# Trypanosoma cruzi Putative RNA-binding protein (C4B63_9g235)

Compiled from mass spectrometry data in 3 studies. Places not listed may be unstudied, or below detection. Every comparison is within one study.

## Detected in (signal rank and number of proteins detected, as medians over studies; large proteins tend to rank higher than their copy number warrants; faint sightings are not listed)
* trypomastigotes — rank 240 of 2300 (1 study)
* cultured cells (Trypanosoma cruzi with Rattus norvegicus) — rank 550 of 3100 (1 study)
* cultured cells — rank 610 of 3200 (1 study)

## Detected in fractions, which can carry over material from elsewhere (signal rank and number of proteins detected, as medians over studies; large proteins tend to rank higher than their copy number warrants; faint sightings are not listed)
* cultured cells, soluble fraction — rank 440 of 2000 (1 study)

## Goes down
* metacyclic trypomastigotes vs epimastigotes — Trypanosoma cruzi Sylvio X10 metacyclic trypomastigotes purified from culture vs Trypanosoma cruzi Sylvio X10 epimastigotes from axenic culture — 1.4x (n=4)
* cell-derived trypomastigotes vs epimastigotes — Trypanosoma cruzi Sylvio X10 cell culture-derived trypomastigotes from infected H9-C2 cardiomyocyte cultures vs Trypanosoma cruzi Sylvio X10 epimastigotes from axenic culture — 1.5x (n=4)